## CELE_F53F8.5 – SAM domain-containing protein, Caenorhabditis elegans [O62258]

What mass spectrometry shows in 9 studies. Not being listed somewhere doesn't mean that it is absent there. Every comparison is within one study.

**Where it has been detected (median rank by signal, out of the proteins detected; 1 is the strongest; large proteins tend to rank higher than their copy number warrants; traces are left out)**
young adult | no. 1900 of 5400 (1 study)
whole organism | no. 2500 of 5100 (3 studies, 2200 to 2900)
gonad | no. 1800 of 2700 (1 study)
whole body | no. 2600 of 5000 (2 studies, 2200 to 3100)
whole animal | no. 2800 of 5500 (2 studies, 2200 to 3300)

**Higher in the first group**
200 µg/mL silica nanoparticles vs water mock control, in whole 4-day-old adult Caenorhabditis elegans EG1285 unc-47p::GFP GABAergic reporter worms: 1.5-fold (n=6)

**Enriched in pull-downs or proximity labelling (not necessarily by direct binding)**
UV-crosslinked vs non-crosslinked oligo(dT) capture, vhl-1(ok161) mutant, in oligo(dT) pull-downs from young adult vhl-1(ok161) mutant Caenorhabditis elegans worms: 26-fold (n=2)